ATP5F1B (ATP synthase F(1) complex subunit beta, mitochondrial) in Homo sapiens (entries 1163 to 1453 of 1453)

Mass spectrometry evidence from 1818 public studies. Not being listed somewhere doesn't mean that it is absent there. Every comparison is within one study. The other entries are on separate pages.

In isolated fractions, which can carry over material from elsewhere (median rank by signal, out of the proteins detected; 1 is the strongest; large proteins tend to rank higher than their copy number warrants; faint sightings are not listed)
  hippocampus, extracellular vesicles — rank 110 of 870 (1 study)
  HepaRG cells, culture medium — rank 99 of 640 (1 study)
  NALM-6 cells, SMA-resistant membranes — rank 94 of 580 (1 study)
  SEM cells, cell surface — rank 190 of 2400 (1 study)
  circulating angiogenic cells, culture medium — rank 130 of 1100 (1 study)
  cerebral organoids, extracellular vesicles — rank 140 of 1300 (1 study)
  middle frontal gyrus, membranes — rank 170 of 1700 (1 study)
  prefrontal cortex, extracellular matrix — rank 76 of 350 (1 study)
  aorta, whole extract — rank 140 of 1200 (1 study)
  brain, sarkosyl-insoluble fraction — rank 200 of 2500 (1 study)
  PLB-985 cells, extracellular vesicles — rank 160 of 1500 (1 study)
  cerebral cortex, sarkosyl-insoluble fraction — rank 180 of 1800 (1 study)
  REH cells, cell surface — rank 200 of 2300 (1 study)
  TOM-1 cells, cell surface — rank 210 of 2300 (1 study)
  vascular smooth muscle cells, extracellular vesicles — rank 270 of 3900 (1 study)
  N/TERT keratinocytes, cell surface — rank 230 of 2800 (1 study)
  primary hepatocytes, culture medium — rank 130 of 870 (1 study)
  THP-1 macrophages, lipid droplets — rank 180 of 1600 (1 study)
  MDA-MB-231 cells, nucleus — rank 300 of 4600 (1 study)
  breast adipose tissue, extracellular vesicles — rank 210 of 2300 (1 study)
  liver, mitochondria — rank 99 of 480 (1 study)
  bronchial epithelial cells, mucus — rank 280 of 4000 (1 study)
  MCF-7 cells, extracellular vesicles — rank 220 of 2400 (2 studies, 94 to 350)
  HEK293F cells, cytoplasm — rank 350 of 5700 (1 study)
  lung adenocarcinoma cell lines, membranes — rank 210 of 2200 (1 study)
  RT4 cells, amyloid fraction — rank 160 of 1300 (1 study)
  adipocytes, extracellular vesicles — rank 140 of 920 (1 study)
  endothelial cells, soluble fraction — rank 110 of 530 (1 study)
  coronary artery endothelial cells, nucleus — rank 160 of 1200 (1 study)
  HEK293F cells, nucleus — rank 340 of 5100 (1 study)
  blood plasma, depleted of abundant proteins — rank 280 of 3500 (2 studies, 91 to 480)
  SH-SY5Y cells, cell surface — rank 230 of 2300 (1 study)
  breast, extracellular matrix — rank 110 of 540 (1 study)
  aorta, anion exchange early peak — rank 170 of 1200 (1 study)
  hemodialysis filter membrane eluate, eluate — rank 160 of 1000 (1 study)
  K562 cells, lysosomal insoluble fraction — rank 310 of 3600 (1 study)
  bronchial epithelial cells, apical secretome — rank 120 of 500 (1 study)
  HL-60 cells, SMA-resistant membranes — rank 190 of 1400 (1 study)
  naive pluripotent stem cells, chromatin — rank 390 of 5600 (1 study)
  HEK293T cells, culture medium — rank 210 of 1600 (1 study)
  brain microvascular endothelial cells, culture medium — rank 220 of 1700 (1 study)
  SK-BR-3 cells, membranes — rank 280 of 2500 (1 study)
  liver, S9 fraction — rank 160 of 850 (1 study)
  plasma cells, cell surface — rank 340 of 3500 (1 study)
  aorta, heparin cation exchange peak — rank 250 of 1900 (1 study)
  HEK293T cells, microsomes — rank 470 of 6400 (1 study)
  A549 cells, late endosomes (Homo sapiens with Influenza A virus) — rank 500 of 7200 (1 study)
  platelets, secretome — rank 260 of 1900 (1 study)
  frontal cortex, sarkosyl-insoluble fraction — rank 220 of 1400 (2 studies, 82 to 370)
  mammary epithelial cells, ribosomes — rank 180 of 880 (1 study)
  nasal epithelial cells, mucus — rank 390 of 4000 (1 study)
  CD138+ myeloma plasma cells, cell surface — rank 140 of 510 (1 study)
  THP-1 cells, culture medium — rank 280 of 2000 (1 study)
  iPSC-derived astrocytes, culture medium — rank 350 of 3100 (1 study)
  lung, insoluble fraction — rank 230 of 1400 (1 study)
  appendix, lysosome-enriched fraction — rank 300 of 2100 (1 study)
  placenta, extracellular matrix — rank 220 of 1100 (1 study)
  H522 cells, culture medium — rank 230 of 1300 (1 study)
  skin, soluble ECM extract — rank 180 of 700 (1 study)
  HEK293 cells, polysome fractions 11-20 — rank 320 of 2300 (1 study)
  adipocytes, culture medium — rank 270 of 1600 (1 study)
  Brodmann area 39 cortex, sarkosyl-insoluble fraction — rank 240 of 1200 (1 study)
  MHCCLM3 cells, extracellular vesicles — rank 260 of 1500 (1 study)
  placental mesenchymal stromal cells, extracellular vesicles — rank 200 of 880 (1 study)
  carotid atherosclerotic plaque, extracellular vesicles — rank 220 of 980 (2 studies, 190 to 240)
  A549 cells, early endosomes (Homo sapiens with Influenza A virus) — rank 590 of 7400 (1 study)
  HL-60 cells, nucleus — rank 300 of 1900 (1 study)
  MHCC97L cells, extracellular vesicles — rank 270 of 1500 (1 study)
  K562 cells, SMA-resistant membranes — rank 190 of 710 (1 study)
  endometrial tumor, extracellular vesicles — rank 220 of 900 (1 study)
  iPSC-derived astrocytes, extracellular vesicles — rank 440 of 3600 (1 study)
  K562 cells, extracellular vesicles — rank 250 of 1200 (1 study)
  C91/PL cells, virions (Homo sapiens with Human T-lymphotropic virus 1) — rank 340 of 2100 (1 study)
  OVCAR-8 cells, cell surface — rank 270 of 1300 (1 study)
  breast cancer bone metastatic cells, Dact1 condensates — rank 250 of 1100 (1 study)
  MRC-5 cells, membranes — rank 320 of 1800 (2 studies, 23 to 620)
  myotubes, culture medium — rank 380 of 2500 (1 study)
  foreskin fibroblasts, nucleus — rank 520 of 4500 (1 study)
  pancreatic cancer cell lines, culture medium — rank 420 of 2900 (2 studies, 110 to 740)
  subventricular zone, extracellular matrix — rank 210 of 700 (1 study)
  H1703 cells, culture medium — rank 260 of 1100 (1 study)
  RKO cells, culture medium — rank 380 of 2200 (1 study)
  blood serum, depleted of abundant proteins — rank 280 of 1200 (1 study)
  T128 cells, cell surface — rank 430 of 2800 (1 study)
  BxPC-3 cells, culture medium — rank 420 of 2600 (1 study)
  MEG-01 cells, secretome — rank 400 of 2300 (1 study)
  myoblasts, membranes — rank 460 of 3000 (1 study)
  lung fibroblasts, extracellular matrix — rank 240 of 850 (1 study)
  monocyte-derived macrophages, culture medium — rank 260 of 930 (1 study)
  HPDE cells, culture medium — rank 370 of 2000 (1 study)
  RPE1 cells, DNA-protein cross-links — rank 400 of 2200 (1 study)
  iPSC-derived astrocytes, extracellular vesicles (Homo sapiens with JC polyomavirus) — rank 530 of 3600 (1 study)
  cancer-associated fibroblasts, culture medium — rank 560 of 4100 (1 study)
  ascites, extracellular vesicles — rank 360 of 1600 (2 studies, 300 to 420)
  lung cancer cell lines, culture medium — rank 570 of 4100 (1 study)
  Jurkat cells, extracellular vesicles — rank 570 of 4100 (2 studies, 150 to 990)
  pancreatic cancer stem cells, culture medium — rank 340 of 1400 (1 study)
  HEK293T cells, extracellular vesicles — rank 420 of 2100 (3 studies, 400 to 970)
  dental pulp stem cells, culture medium — rank 440 of 2300 (1 study)
  AC16 cells, extracellular vesicles — rank 420 of 2000 (1 study)
  LoVo cells, extracellular vesicles — rank 420 of 2000 (1 study)
  LoVo cells, culture medium — rank 440 of 2100 (1 study)
  keratinocytes, culture medium — rank 400 of 1600 (1 study)
  pancreatic cancer cells, culture medium — rank 360 of 1300 (1 study)
  colorectal cancer organoids, culture medium — rank 600 of 3700 (1 study)
  U937 cells, culture medium — rank 460 of 2100 (1 study)
  pancreatic ductal adenocarcinoma cells, secretome — rank 560 of 3100 (1 study)
  HEK293 cells, culture medium — rank 360 of 1300 (1 study)
  HUVEC, culture medium — rank 570 of 3100 (1 study)
  U2OS cells, chromatin — rank 610 of 3600 (2 studies, 360 to 860)
  bronchoalveolar lavage fluid, depleted of abundant proteins — rank 420 of 1700 (1 study)
  MDA-MB-231 cells, cytosol — rank 700 of 4200 (1 study)
  glioblastoma cells, culture medium — rank 550 of 2300 (1 study)
  KM12L4a cells, culture medium — rank 660 of 2700 (1 study)
  MDA-MB-468 cells, culture medium — rank 640 of 2400 (1 study)
  HBEC34-KT cells, culture medium — rank 920 of 5000 (1 study)
  PNT2 cells, membranes — rank 770 of 3000 (1 study)
  ARPE-19 cells, early endosomes — rank 710 of 2600 (1 study)
  fibroblasts, cytosol — rank 1100 of 6100 (1 study)
  colorectal cancer cell lines, culture medium — rank 940 of 4100 (1 study)
  MDA-MB-231 cells, culture medium — rank 760 of 2700 (1 study)
  ASC52telo cells, extracellular vesicles — rank 920 of 3700 (1 study)
  fibroblasts, cytosol (Homo sapiens with Murine respirovirus) — rank 1200 of 5900 (1 study)
  SW480 cells, culture medium — rank 1500 of 5100 (1 study)

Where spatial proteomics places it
  mitochondrion — U2OS cells, Flp-In 293 cells, MRC-5 cells, fibroblasts, HFFF2 cells, liver, HEK293 cells, SGBS adipocytes, THP-1 cells, iNeurons, iPSC-CMs, CFBE41o- cells, A549 cells

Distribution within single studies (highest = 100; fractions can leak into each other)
  fractions of HEK293 cells: crude membranes 100, plasma membrane 94, whole 84, cytosol 4
  cortical neurons 100, neural progenitor cells 43, induced pluripotent stem cells 42
  hepatocytes 100, Kupffer cells 30, hepatic stellate cells 22, liver sinusoidal endothelial cells 13
  RS4;11 cells cell surface 100, EBV B lymphoblastoid cells cell surface 68, BEL-1 cells cell surface 32, KOPN-8 cells cell surface 29, down to TOM-1 cells cell surface 16
  HL-60 cells 100, Kasumi-1 cells 70, HEL92.1.7 cells 70, ME-1 cells 70, down to KG-1a cells 29
  TT cells 100, KYSE-270 cells 60, COR-L24 cells 35, SU.86.86 cells 28
  spinal cord 100, cerebellar cortex 81, cerebellar white matter 74, cerebral cortex 73, down to striatum 43
  Caco-2 cells membranes 100, SK-BR-3 cells membranes 59, PNT2 cells membranes 25
  NUGC cells 100, MKN cells 60, HFE cells 45
  fractions of trophectoderm stem cells: nanovesicles 100, whole 55, extracellular vesicles 12
  adipocytes 100, white adipose tissue 37, stromal vascular fraction 36
  PLC/PRF/5 cells 100, HepG2 cells 89, Huh7 cells 73, HuH-1 cells 72, down to PH5CH hepatocytes 42
  AsPC-1 cells 100, SW1990 cells 98, HPAC cells 68, MIA PaCa-2 cells 64, down to PANC-1 cells 43
  PLC/PRF/5 cells 100, HepG2 cells 90, Huh7 cells 74, HuH-1 cells 73, down to PH5CH cells 42
  OVSAHO cells 100, A2780 cells 63, SK-OV-3 cells 62, IGROV1 cells 56, down to ES-2 cells 33
  bone marrow reticulocytes 100, reticulocytes 1
  MCF10A cells 100, BT-549 cells 30, MDA-MB-231 cells 20
  fractions of HEK293T cells: whole 100, microsomes 36, REEP5-positive ER membrane vesicles 32
  fractions of HEK293T cells: whole 100, SEC61b-positive ER membrane vesicles 43, microsomes 38
  fractions of aorta: anion exchange late peak 100, whole extract 75, heparin cation exchange peak 41
  fractions of MDA-MB-231 cells: motile vesicles 100, blebbisomes 53, large extracellular vesicles 20, small extracellular vesicles 5

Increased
  bone marrow (immature) reticulocytes vs circulating reticulocytes — human bone marrow reticulocytes vs human circulating reticulocytes isolated from peripheral blood — 93-fold (n=4)
  neurons vs neural progenitor cells — cortical neurons differentiated from human induced pluripotent stem cells vs neural progenitor cells differentiated from human induced pluripotent stem cells — 2-fold (n=6)
  cortical organoids (IDMA medium) vs undifferentiated iPSCs — 10-week cortical organoids differentiated from human induced pluripotent stem cells vs human induced pluripotent stem cells (UCLiOO017-A-1 line) — 1.9-fold (n=3)
  cortical organoids (BrainPhys medium) vs undifferentiated iPSCs — 10-week cortical organoids differentiated from human induced pluripotent stem cells vs human induced pluripotent stem cells (UCLiOO017-A-1 line) — 2.8-fold (n=3)
  30 days of differentiation vs undifferentiated stem cells — human neocortex-derived neuroepithelial stem cell cultures — 1.8-fold (n=3)
  60 days of differentiation vs undifferentiated stem cells — human neocortex-derived neuroepithelial stem cell cultures — 2.7-fold (n=3)
  90 days of differentiation vs undifferentiated stem cells — human neocortex-derived neuroepithelial stem cell cultures — 2.2-fold (n=3)
  120 days of differentiation vs undifferentiated stem cells — human neocortex-derived neuroepithelial stem cell cultures — 2.7-fold (n=2)
  rosiglitazone vs solvent control — adipocytes differentiated in culture from stromal vascular fraction cells of human subcutaneous adipose tissue — 2.6-fold (n=7)
  HSV-1 infection 72 h vs 0 h — human gingival fibroblasts cultured in vitro — 1.6-fold (n=3)
  MFN2-FLAG re-expression vs MFN2 knockout — human HEK293 cells — 1.6-fold (n=5)
  day 12 of HC3X differentiation vs day 0 undifferentiated — human induced pluripotent stem cells undergoing hepatogenic differentiation — 1.9-fold (n=4)
  day 20 of HC3X differentiation vs day 0 undifferentiated — human induced pluripotent stem cells undergoing hepatogenic differentiation — 2.2-fold (n=4)
  MERS-CoV infection (24 h) vs mock — human Huh7 hepatoma cells — 1.3-fold (n=3)
  day 7 vs day 0 of differentiation — human imBMEP-A immortalized bone marrow erythroid progenitor cells — 1.6-fold (n=8)
  replicative senescent vs proliferative, both ATP-supplemented — NP-40-insoluble fraction of human IMR90 lung fibroblasts — 2.2-fold (n=4)
  induced hepatocytes vs iPSCs, both control — induced hepatocytes differentiated from human iPSCs in culture vs human induced pluripotent stem cells — 1.9-fold (n=5)
  differentiation time point 10 vs time point 1 — human iPSC-derived NGN2-induced glutamatergic neurons — 2.6-fold (n=2)
  9 days of differentiation vs undifferentiated iPSCs — human iPSC-derived NGN2-induced glial-free excitatory neurons (igNeurons) differentiated from iPSCs — 2.1-fold (n=3)
  day 40 neurons vs undifferentiated iPSCs — human iPSC-derived NGN2-induced glial-free excitatory neurons (igNeurons) differentiated from iPSCs — 4-fold (n=3)
  day 7 of neuronal induction vs undifferentiated iPSCs — human iPSC-derived cells carrying doxycycline-inducible NGN2, cultured feeder-free — 1.9-fold (n=3)
  day 14 of neuronal induction vs undifferentiated iPSCs — human iPSC-derived cells carrying doxycycline-inducible NGN2, cultured feeder-free — 2.1-fold (n=3)
  day 60 vs day 5 of maturation, wild type — human iPSC-derived cardiomyocytes — 8.7-fold (n=3)
  day 60 vs day 5 of maturation, cTnC D65A mutant — human iPSC-derived cardiomyocytes — 5.5-fold (n=3)
  day 7 of neuronal differentiation vs undifferentiated iPSCs — human KOLF2.1J iPSCs differentiated into neurons in culture — 5.6-fold (n=5)
  day 10 of neuronal differentiation vs undifferentiated iPSCs — human KOLF2.1J iPSCs differentiated into neurons in culture — 5.3-fold (n=5)
  day 14 of neuronal differentiation vs undifferentiated iPSCs — human KOLF2.1J iPSCs differentiated into neurons in culture — 5.4-fold (n=5)
  day 21 of neuronal differentiation vs undifferentiated iPSCs — human KOLF2.1J iPSCs differentiated into neurons in culture — 6.6-fold (n=5)
  day 28 of neuronal differentiation vs undifferentiated iPSCs — human KOLF2.1J iPSCs differentiated into neurons in culture — 6.6-fold (n=5)
  day 5 vs day 0 of doxycycline-induced NGN3 differentiation — human NGN3-inducible iPSC-derived neurons (NGN3m line) differentiated in culture — 2.7-fold (n=3)
  day 5 vs day 3 of doxycycline-induced NGN3 differentiation — human NGN3-inducible iPSC-derived neurons (NGN3m line) differentiated in culture — 2.3-fold (n=3)
  day 13 of differentiation vs day 0 iPSCs — human Ff-I01 iPSCs differentiated into hepatocyte-like cells in 2D culture — 1.7-fold (n=3)
  day 17 of differentiation vs day 0 iPSCs — human Ff-I01 iPSCs differentiated into hepatocyte-like cells in 2D culture — 2.6-fold (n=2)
  day 21 of differentiation vs day 0 iPSCs — human Ff-I01 iPSCs differentiated into hepatocyte-like cells in 2D culture — 1.7-fold (n=3)
  imatinib-resistant ImR vs parental K562, both drug-free — human K562 chronic myeloid leukemia cells and their imatinib-resistant derivative ImR — 1.3-fold (n=4)
  hypoxia (1% O2, 48 h) vs normoxia at day 20 — iPSC-derived kidney organoids at day 20 of differentiation — 1.8-fold (n=4)
  hypoxia (1% O2, 48 h) then 5-day normoxic recovery vs normoxia at day 25 — iPSC-derived kidney organoids at day 25 of differentiation — 1.5-fold (n=4)
  differentiation day 2 (48 h) vs proliferating myoblasts (day -1) — immortalized human KM155C25 skeletal muscle satellite cells — 1.3-fold (n=3)
  differentiation day 3 (72 h) vs proliferating myoblasts (day -1) — immortalized human KM155C25 skeletal muscle satellite cells — 1.5-fold (n=3)
  differentiation day 4 (96 h) vs proliferating myoblasts (day -1) — immortalized human KM155C25 skeletal muscle satellite cells — 1.5-fold (n=3)
  hepatocellular carcinoma vs intrahepatic cholangiocarcinoma on normal liver — fresh-frozen tumour tissue from patients with liver or bile duct cancers — 3.4-fold (n=6)
  LNCaP prostate cancer cells vs benign RWPE-1 cells, both in MEM — human LNCaP prostate cancer cells vs human RWPE-1 benign prostate epithelial cells — 1.6-fold (n=3)
  co-culture with neural progenitor cells vs spheroids alone — human MCF-7 breast cancer cells FACS-sorted from 3D spheroids — 1.3-fold (n=4)
  tamoxifen-resistant (TAMR) vs parental, both serum-starved and unstimulated — human MCF7 breast cancer cells — 1.6-fold (n=3)
  palbociclib (7 days) vs DMSO — serum-free culture medium of human MDA-MB-231 breast cancer cells — 1.5-fold (n=3)
  radioresistant vs parental (radiosensitive) — human MDA-MB-231 triple-negative breast cancer cells — 1.5-fold (n=3)
  E14 (1 µM, 18 h) vs DMSO — human MM.1S multiple myeloma cells — 2.9-fold (n=4)
  NPC1 knockout vs wild type — human MNT-1 melanoma cells — 1.7-fold (n=3)
  day 10 vs day 1 of differentiation, with IGF1 — primary human myotubes differentiated in culture from skeletal muscle myoblasts in serum-free medium — 1.6-fold (n=4)
  5 uM brequinar (24 h) vs DMSO — human PaTu-8988T pancreatic cancer cells — 1.3-fold (n=3)
  prostate cancer (all five grades pooled) vs benign prostatic hyperplasia — prostate tissue from men after radical prostatectomy — 2.2-fold (n=5)
  day 8 vs day 0 of neuronal induction, 3D culture — human ReNcell neural stem cells differentiated into neurons — 1.4-fold (n=2)
  day 18 vs day 0 of neuronal induction, 3D culture — human ReNcell neural stem cells differentiated into neurons — 1.6-fold (n=2)
  1 month after non-surgical periodontal treatment vs before treatment — saliva of adults with stage III grade C periodontitis — 2.1-fold (n=10)
  6 months after non-surgical periodontal treatment vs before treatment — saliva of adults with stage III grade C periodontitis — 2.4-fold (n=10)
  differentiation for 10 days vs undifferentiated, wild type — human SH-SY5Y neuroblastoma cells — 1.6-fold (n=3)
  long-term endurance training vs untrained, in men — vastus lateralis skeletal muscle of adult men — 1.4-fold (n=9)
  long-term endurance training vs untrained, in women — vastus lateralis skeletal muscle of adult women — 1.4-fold (n=8)
  FB23-2 (8 µM, 24 h) vs DMSO — patient-derived SU-DIPGXIII diffuse midline glioma cells — 2.1-fold (n=3)
  Semliki Forest virus infection vs mock — human THP-1 cells — 1.5-fold (n=4)
  MVA infection (12 h) vs mock-infected (12 h) — PMA-differentiated human THP-1 macrophages — 1.5-fold (n=2)
  MVA infection with cytosine arabinoside (12 h) vs mock-infected (12 h) — PMA-differentiated human THP-1 macrophages — 1.5-fold (n=2)
  M1 polarisation (IFN-γ and LPS) vs unpolarised M0 — serum-free conditioned medium from PMA-differentiated human THP-1 macrophages — 1.6-fold (n=3)
  PMA-differentiated M0 macrophages vs undifferentiated THP-1 monocytes — PMA-differentiated human THP-1 macrophages vs human THP-1 cells — 2.5-fold (n=3)
  H2O2 (60 min) vs untreated — chromatin fraction of human U2OS cells — 1.9-fold (n=4)
  DON plus prostratin vs untreated — human U937 promonocytic cells — 1.4-fold (n=3)
  TBXT-inhibiting DARPin D4 vs control DARPin E3_5, both with IGFBP3 knockout — human UM-Chor1 chordoma cells expressing Cas9 — 1.6-fold (n=3)

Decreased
  TGS1 knockdown vs control shRNA — human acute myeloid leukaemia cells — 1.9-fold (n=3)
  EBV infection (4 days) vs uninfected — primary B cells isolated from human peripheral blood and cultured — 1.3-fold (n=3)
  EBV infection (7 days) vs uninfected — primary B cells isolated from human peripheral blood and cultured — 1.4-fold (n=3)
  triple-negative breast tumor vs matched adjacent non-tumor tissue — surgically resected breast tissue from patients with triple-negative breast cancer — 1.7-fold (n=9)
  BT-549 triple-negative breast cancer cells vs non-tumorigenic MCF-10A cells — human BT-549 breast cancer cells vs human MCF-10A breast epithelial cells — 3.2-fold (n=9)
  complicated lesion vs atheromatous plaque — human carotid artery tissue — quantified only in atheroma (n=5)
  colon tumour vs non-tumour mucosa — extracellular vesicles isolated from the interstitium of human colon tissue — 2.3-fold (n=10)
  primary colorectal cancer tumour vs normal colon tissue — formalin-fixed paraffin-embedded tissue from colorectal cancer patients — 1.6-fold (n=16)
  colorectal cancer tumor vs adjacent normal tissue — colon tissue from colorectal cancer patients — 1.6-fold (n=45)
  colorectal cancer vs adenoma — colorectal carcinoma tissue vs colorectal adenoma tissue — 2-fold (n=30)
  colorectal adenocarcinoma vs matched benign colonic mucosa — colorectal adenocarcinoma tissue of colorectal cancer patients vs colonic mucosa of colorectal cancer patients — 1.7-fold (n=15)
  L37AY40A mutant anastellin (30 µM, 24 h) vs untreated — conditioned basal media from primary human coronary artery smooth muscle cells — 2.1-fold (n=3)
  3D bioreactor vs 2D plate culture, exomeres — conditioned medium of human DiFi colorectal cancer cells — 23-fold (n=3)
  Barth syndrome vs non-failing donors — left ventricular heart tissue of humans — 2.1-fold (n=13)
  Httex1 72Q-GFP vs GFP alone — urea-soluble insoluble fraction of human HEK293 cells transfected with huntingtin exon 1 constructs — 1.8-fold (n=3)
  MFN2 knockout vs wild type — human HEK293 cells — 1.7-fold (n=5)
  ATP5F1B knockout vs wild type — human HEK293 cells — 160-fold (n=3)
  ATPAF1, ATPAF2 and FMC1 triple knockout vs wild type — mitoplasts from human HEK293 cells — 4.4-fold (n=2)
  additional ATPAF2 deletion vs no further deletion — mitoplasts from HEK293 cells lacking ATP synthase subunit c and OSCP — 5-fold (n=2)
  additional ATPAF1 and ATPAF2 deletion vs no further deletion — mitoplasts from HEK293 cells lacking ATP synthase subunit c and OSCP — 9.5-fold (n=2)
  HNF4A DNA-binding domain deletion vs wild type, at day 9 — hepatic progenitor cells (day 9 of differentiation) derived from human embryonic stem cells — 1.9-fold (n=4)
  HNF4A DNA-binding domain deletion vs wild type, at day 16 — immature hepatocytes (day 16 of differentiation) derived from human embryonic stem cells — 2.7-fold (n=4)
  25 µM mitragynine (24 h) vs DMSO vehicle — human HT-29 colorectal adenocarcinoma cells — 1.6-fold (n=5)
  chronic BRAF-inhibitor resistant vs parental, both DMSO-treated — human K029A melanoma cells — 1.8-fold (n=3)
  MYLIP knockdown vs non-targeting control — lysosomes isolated by Lyso-IP from human K562 CRISPRi cells (total lysosomal extract) — 1.4-fold (n=3)
  diabetic kidney disease vs non-diseased kidney — formalin-fixed paraffin-embedded kidney explant tissue from humans — 1.6-fold (n=5)
  TGF-β1 (72 h) vs untreated — culture medium of human kidney PDGFRβ+ mesenchymal cells — 1.4-fold (n=3)
  hepatocellular carcinoma tumor vs adjacent non-tumor tissue — liver tissue from patients with hepatocellular carcinoma — 1.8-fold (n=124)
  lymphocyte-rich hepatocellular carcinoma vs adjacent normal tissue — formalin-fixed paraffin-embedded liver tissue from patients with hepatocellular carcinoma — 1.8-fold (n=13)
  severe alcohol-related hepatitis vs healthy liver — RIPA-insoluble protein fraction of human liver tissue — 1.7-fold (n=11)
  CL1-5 cell line vs CL1-0 cell line — membrane proteins from human lung adenocarcinoma cell lines — 2.2-fold (n=3)
  TR-57 (150 nM, 48 h) vs DMSO vehicle — human MDA-MB-231 triple-negative breast cancer cells — 2.2-fold (n=11)
  MDA-MB-231 triple-negative breast cancer cells vs non-tumorigenic MCF-10A cells — human MDA-MB-231 breast cancer cells vs human MCF-10A breast epithelial cells — 4.9-fold (n=9)
  100 nM crenolanib vs DMSO control — extracellular vesicles secreted by human MOLM-14 acute myeloid leukemia cells — 1.5-fold (n=3)
  3D neurosphere culture vs 2D monolayer culture — iPSC-derived neural stem cells from human donors — 1.4-fold (n=5)
  48 h after enzymatic dissociation vs undissociated monolayer — human induced pluripotent stem cell-derived retinal pigment epithelium monolayers — 1.4-fold (n=3)
  keloid scar vs adjacent normal skin — normal skin tissue adjacent to keloid scars from patients — 1.7-fold (n=6)
  2 days after wounding vs 1 day after wounding — full-thickness skin biopsies from leg wounds of healthy older adults — 1.4-fold (n=14)
  periprosthetic joint infection vs non-infectious arthroplasty failure — sonicate fluid from arthroplasty components removed at revision surgery from people — 1.9-fold (n=24)
  TNF plus cycloheximide (24 h) vs before treatment — culture supernatant of human THP-1 cells — 1.9-fold (n=4)
  TNF plus Smac mimetic plus IDN-6556 (7 h) vs untreated — culture supernatant of human U937 cells — 4.9-fold (n=4)

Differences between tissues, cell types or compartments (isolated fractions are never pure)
  adipocyte-fraction EVs vs stromal vascular fraction EVs — Homo sapiens extracellular vesicles — 2.2-fold higher (n=11)
  primary adipocytes vs stromal vascular fraction — Homo sapiens — 2.8-fold higher (n=7)
  density fraction 7 (mitochondria-enriched EVs) vs fraction 4 (endo-lysosomal-enriched EVs) — extracellular vesicles isolated by density gradient from postmortem brain tissue of individuals with Alzheimer's disease — 7.5-fold higher (n=8)
  density fraction 8 vs fraction 1 — extracellular vesicles isolated by density gradient from postmortem brain tissue of individuals with Alzheimer's disease — 33-fold higher (n=5)
  CAF secretome vs colorectal cancer cell secretome — Homo sapiens culture medium — 1.6-fold higher (n=9)
  membrane/organelle fraction vs cytosol, resting cells — Homo sapiens CD4+ T cells — 4-fold higher (n=3)
  artery vs adjacent parenchyma, non-demented control — Homo sapiens — 2.1-fold lower (n=4)
  nucleus vs cytoplasm in mock-infected cells — Homo sapiens cultured cells — 4.7-fold lower (n=4)
  supermeres vs extracellular vesicle pellet, 2D culture — conditioned medium of human DiFi colorectal cancer cells — 8.9-fold lower (n=3)
  exomeres vs extracellular vesicle pellet, 3D culture — conditioned medium of human DiFi colorectal cancer cells — 9.3-fold lower (n=3)
  supermeres vs extracellular vesicle pellet, 3D culture — conditioned medium of human DiFi colorectal cancer cells — 4.6-fold lower (n=3)
  fibroblastic foci vs IPF alveoli — laser-capture microdissected formalin-fixed lung tissue from humans — 1.5-fold lower (n=12)
  nuclear vs cytoplasmic fraction, mock-infected — Homo sapiens foreskin fibroblasts — 4.2-fold lower (n=3)
  cytosol vs whole cell lysate — Homo sapiens HEK293 cells — 24-fold lower (n=3)
  microsomes vs cell lysate — human HEK293T cells expressing cleavable epitope-tagged REEP5 — 2.8-fold lower (n=3)
  microsomes vs cell lysate — human HEK293T cells expressing cleavable epitope-tagged SEC61b — 2.7-fold lower (n=3)
  hepatic stellate cells vs hepatocytes — Homo sapiens — 3.7-fold lower (n=3)
  HepG2 cells vs PH5CH hepatocytes — Homo sapiens — 2.1-fold higher (n=3)
  30,000 g pellet vs 10,000 g pellet — extracellular vesicles from conditioned medium of human Jurkat cells — 3-fold lower (n=3)
  100,000 g pellet vs 10,000 g pellet — extracellular vesicles from conditioned medium of human Jurkat cells — 11-fold lower (n=3)
  KURAMOCHI vs OVSAHO cells — Homo sapiens — 2.2-fold lower (n=6)
  liver sinusoidal endothelial cells vs hepatocytes — Homo sapiens — 7.2-fold lower (n=3)
  MoVes vs small EVs — extracellular vesicles from human MDA-MB-231 breast cancer cells — 22-fold higher (n=3)
  hSYN1::dTomato+ neurons vs SOX2::EGFP+ progenitors at day 60 — Homo sapiens — 1.4-fold higher (n=3)
  hSYN1::dTomato+ neurons vs SOX2::EGFP+ progenitors at day 90 — Homo sapiens — 1.4-fold higher (n=3)
  large EVs vs small EVs, both from non-demented controls — Homo sapiens prefrontal cortex — 7.3-fold higher (n=3, technical repeats)
  subacromial bursa vs supraspinatus tendon — Homo sapiens — 1.5-fold higher (n=7)
  small extracellular vesicles vs cell lysate — human SW480 colorectal cancer cells — quantified only in SW480 lysate (n=3)
  large extracellular vesicles vs cell lysate — human SW480 colorectal cancer cells — 86-fold lower (n=3)
  small membrane-bound remnants vs cell lysate — human SW480 colorectal cancer cells — 4.6-fold lower (n=3)
  large extracellular vesicles vs cell lysate — human SW620 colorectal cancer cells — 89-fold lower (n=3)
  small membrane-bound remnants vs cell lysate — human SW620 colorectal cancer cells — 5-fold lower (n=3)
  extracellular vesicles vs whole cell lysate — Homo sapiens trophectoderm stem cells — 3.9-fold lower (n=6)
  white matter vs cortex in control brain — laser-microdissected formalin-fixed post-mortem human brain tissue — 2.5-fold lower (n=3)

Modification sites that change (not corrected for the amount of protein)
  K124 GlyGly(K) remnant of ubiquitin and ISG15 conjugation (P06576): ISG15 knockdown vs control — lipid droplets isolated from oleic acid-treated, Mycobacterium tuberculosis-infected human THP-1 macrophages — 3.9-fold lower (n=3)
  K198 GlyGly(K) remnant of ubiquitin and ISG15 conjugation (P06576): ISG15 knockdown vs control — lipid droplets isolated from oleic acid-treated, Mycobacterium tuberculosis-infected human THP-1 macrophages — 3.2-fold lower (n=3)
  K522 acetylation (P06576): MS-275 (3 µM, 24 h) vs untreated — human HAP1 cells — 1.6-fold higher (n=3)